Title: MATN2, Matrilin 2, Equus caballus

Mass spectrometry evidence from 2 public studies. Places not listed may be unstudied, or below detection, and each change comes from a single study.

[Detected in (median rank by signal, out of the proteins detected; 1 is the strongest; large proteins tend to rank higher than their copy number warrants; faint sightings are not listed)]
deep digital flexor tendon; #770 of 3900 (1 study)
articular cartilage; #780 of 3000 (1 study)
superficial digital flexor tendon; #1400 of 4600 (1 study)
common digital extensor tendon; #1300 of 3800 (1 study)

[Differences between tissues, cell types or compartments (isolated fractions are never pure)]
deep digital flexor tendon vs common digital extensor tendon [Equus caballus]: 1.8-fold higher (n=19)